irgA (Iron-regulated outer membrane virulence protein), Vibrio cholerae

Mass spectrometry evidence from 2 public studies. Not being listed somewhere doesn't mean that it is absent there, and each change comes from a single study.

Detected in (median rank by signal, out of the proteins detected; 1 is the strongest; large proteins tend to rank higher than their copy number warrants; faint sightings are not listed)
cultured cells  #1200 of 2200 (1 study)

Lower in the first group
rssP::kan mutant vs wild type [isolated membrane fraction of Vibrio cholerae N16961 grown in LB broth]: 50× (n=2)
rpoN knockout vs wild type [Vibrio cholerae cells]: 1.8× (n=4)
rpoN knockout vs parent strain [Vibrio cholerae N16961 cells]: 1.5× (n=4)